== indra, Zinc finger protein indra, Drosophila melanogaster [Q8IRH5] ==

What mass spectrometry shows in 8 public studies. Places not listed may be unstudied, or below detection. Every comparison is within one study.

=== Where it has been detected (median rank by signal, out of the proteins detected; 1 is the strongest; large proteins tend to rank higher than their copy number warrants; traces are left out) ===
- head  #2200 of 5800 (2 studies, 1200 to 3200)
- larva  #2100 of 5000 (1 study)
- prepupa  #3200 of 6900 (1 study)
- S2R+ cells  #2900 of 4300 (1 study)

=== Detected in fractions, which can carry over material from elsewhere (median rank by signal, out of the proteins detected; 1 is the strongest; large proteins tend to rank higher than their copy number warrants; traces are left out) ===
- embryo, nuclear matrix  #46 of 1300 (1 study)
- L2-4 cells, final pellet  #260 of 3300 (1 study)
- Kc167 cells, nucleus  #390 of 3600 (1 study)
- embryo, nucleus  #460 of 3600 (1 study)
- L2-4 cells, chromatin  #820 of 3400 (1 study)
- L2-4 cells, soluble nuclear extract  #1000 of 3800 (1 study)